Eukaryotic translation initiation factor 3 subunit H (AAEL007945), Aedes aegypti

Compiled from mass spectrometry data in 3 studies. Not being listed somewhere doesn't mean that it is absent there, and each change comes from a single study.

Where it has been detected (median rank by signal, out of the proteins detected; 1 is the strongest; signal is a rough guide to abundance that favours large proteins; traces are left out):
- Aag-2 cells: rank 320 of 1400 (1 study)
- embryo (Aedes aegypti with Wolbachia pipientis): rank 380 of 1000 (1 study)
- midgut: rank 660 of 2900 (1 study)
- Aag-2 cells (Aedes aegypti with Chikungunya virus): rank 480 of 1300 (1 study)
- testis (Aedes aegypti with Wolbachia pipientis): rank 680 of 2400 (1 study)